Danio rerio COP9 signalosome complex subunit 6 (cops6)

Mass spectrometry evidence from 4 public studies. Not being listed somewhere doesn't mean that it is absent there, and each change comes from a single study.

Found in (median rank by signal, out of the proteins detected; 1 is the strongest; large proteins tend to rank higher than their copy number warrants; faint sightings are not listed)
sperm [no. 840 of 4700 (1 study)]
gastrointestinal tract [no. 1000 of 1700 (1 study)]
PAC2 cells [no. 2300 of 6400 (1 study)]
liver [no. 3500 of 5200 (1 study)]